== MAN1, Inner nuclear membrane protein Man1, Drosophila melanogaster ==

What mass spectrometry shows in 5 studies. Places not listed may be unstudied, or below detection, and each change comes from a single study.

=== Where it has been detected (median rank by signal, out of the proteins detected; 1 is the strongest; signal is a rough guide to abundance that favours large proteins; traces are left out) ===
- prepupa | no. 2600 of 6900 (1 study)
- larva | no. 3300 of 5000 (1 study)
- testis | no. 3900 of 5700 (1 study)

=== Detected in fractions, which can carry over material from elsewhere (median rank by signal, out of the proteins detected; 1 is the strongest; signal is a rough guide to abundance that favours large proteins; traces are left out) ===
- embryo, nuclear matrix | no. 200 of 1300 (1 study)
- embryo, nucleus | no. 740 of 3600 (1 study)
- L2-4 cells, final pellet | no. 960 of 3300 (1 study)